dnaQ (DNA polymerase III subunit epsilon) in Pseudomonas putida

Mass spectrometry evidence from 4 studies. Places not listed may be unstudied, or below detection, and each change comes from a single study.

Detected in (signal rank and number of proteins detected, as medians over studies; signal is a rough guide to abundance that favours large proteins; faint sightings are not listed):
- cultured cells	rank 1700 of 2600 (3 studies, 1300 to 1800)

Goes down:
- 24 h vs 8 h in tubes, in Pseudomonas putida KT2440 engineered strain 2595: quantified only in tube 8 h (n=3)
- 48 h vs 8 h in tubes, in Pseudomonas putida KT2440 engineered strain 2595: quantified only in tube 8 h (n=3)